== TG 16:1_38:5 ==

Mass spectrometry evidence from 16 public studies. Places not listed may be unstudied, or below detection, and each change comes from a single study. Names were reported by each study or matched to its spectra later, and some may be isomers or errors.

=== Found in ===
• blood plasma (Homo sapiens): 4 studies
• liver (Mus musculus): 2 studies
• blood serum (Homo sapiens): 1 study
• umbilical cord blood plasma (Homo sapiens): 1 study
• MCF-7 cells (Homo sapiens): 1 study
• T-47D cells (Homo sapiens): 1 study
• feces (Homo sapiens): 1 study
• A549 cells (Homo sapiens): 1 study
• bone marrow-derived macrophages (Mus musculus): 1 study
• liver tumor (Mus musculus): 1 study
• blood plasma (Mus musculus): 1 study
• white adipose tissue (Myotis lucifugus): 1 study
• liver (Rattus norvegicus): 1 study

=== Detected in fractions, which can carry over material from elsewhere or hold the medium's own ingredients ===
• SH-SY5Y cells, endolysosomes (Homo sapiens): 1 study

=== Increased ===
• acetylated LDL preload vs untreated, in bone marrow-derived macrophages from male C57BL/6J mice: 6.4-fold (n=4)
• TLR3 ligand (48 h) vs untreated, in bone marrow-derived macrophages from male C57BL/6J mice: 16-fold (n=4)
• TLR4 ligand (48 h) vs untreated, in bone marrow-derived macrophages from male C57BL/6J mice: 32-fold (n=4)
• TLR2 ligand (48 h) vs no ligand, both preloaded with acetylated LDL, in bone marrow-derived macrophages from male C57BL/6J mice: 1.8-fold (n=4); this study has 4 more such comparisons
• TLR3 ligand (48 h) vs untreated, in bone marrow-derived macrophages differentiated in culture from C57BL/6J mice: 13-fold (n=4)
• TLR4 ligand (48 h) vs untreated, in bone marrow-derived macrophages differentiated in culture from C57BL/6J mice: 6.5-fold (n=4)
• TLR7 ligand (48 h) vs untreated, in bone marrow-derived macrophages differentiated in culture from C57BL/6J mice: 2.7-fold (n=4)
• TLR9 ligand (48 h) vs untreated, in bone marrow-derived macrophages differentiated in culture from C57BL/6J mice: 1.8-fold (n=4)
• high fat diet vs control diet, both PBS injected, in liver of adult male C57BL/6N mice: 6.6-fold (n=4)
• chronic 10% CCl4 vs olive oil control, in liver of adult male mice: 1.7-fold (n=6)
• giredestrant (7 days) vs DMSO, in human MCF-7 breast cancer cells: 1.6-fold (n=4)
• giredestrant (1 nM, 7 days) vs DMSO, in human MCF-7 breast cancer cells: 2.2-fold (n=4)
• giredestrant plus palbociclib (7 days) vs DMSO, in human MCF-7 breast cancer cells: 4.9-fold (n=4)
• giredestrant (1 nM, 7 days) vs DMSO, in human T-47D breast cancer cells: 1.7-fold (n=4)
• giredestrant plus palbociclib (7 days) vs DMSO, in human T-47D breast cancer cells: 1.9-fold (n=4)